## Extracellular serine/threonine protein kinase CeFam20 (famk-1) in Caenorhabditis elegans

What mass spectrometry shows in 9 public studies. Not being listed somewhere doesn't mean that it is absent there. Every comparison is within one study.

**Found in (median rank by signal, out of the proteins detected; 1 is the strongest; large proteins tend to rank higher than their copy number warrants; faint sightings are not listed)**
  whole organism | rank 3200 of 5300 (1 study)
  whole body | rank 3200 of 5200 (3 studies, 2600 to 3600)
  young adult | rank 3400 of 5200 (2 studies, 3100 to 3600)
  whole animal | rank 3500 of 5500 (2 studies, 3200 to 3800)
  L4 larva | rank 3900 of 6000 (1 study)

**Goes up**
  day 15 vs day 1 of adulthood, wild type — whole adult C. elegans worms — 3.6× (n=4)
  adult day 12 vs adult day 2, both control RNAi — whole adult Caenorhabditis elegans worms fed E. coli HT115 — 1.6× (n=5)